VIT_18s0001g06250 Phospho-2-dehydro-3-deoxyheptonate aldolase, Vitis vinifera [F6H0X2]

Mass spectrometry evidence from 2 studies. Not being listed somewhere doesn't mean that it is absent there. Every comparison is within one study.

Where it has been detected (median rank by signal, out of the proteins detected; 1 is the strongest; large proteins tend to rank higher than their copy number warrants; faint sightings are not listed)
• berry mesocarp | no. 220 of 1400 (1 study)
• leaf petiole (Vitis vinifera with Grapevine red blotch virus) | no. 710 of 4000 (1 study)
• young leaf (Vitis vinifera with Grapevine red blotch virus) | no. 600 of 2400 (1 study)
• leaf petiole | no. 910 of 3900 (1 study)
• young leaf | no. 820 of 2400 (1 study)
• leaf (Vitis vinifera with Grapevine red blotch virus) | no. 1900 of 3000 (1 study)

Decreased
• veraison vs pre-veraison, in berry mesocarp of Niagara Rosada grapevine: 13× (n=3)
• post-veraison vs pre-veraison, in berry mesocarp of Niagara Rosada grapevine: 14× (n=3)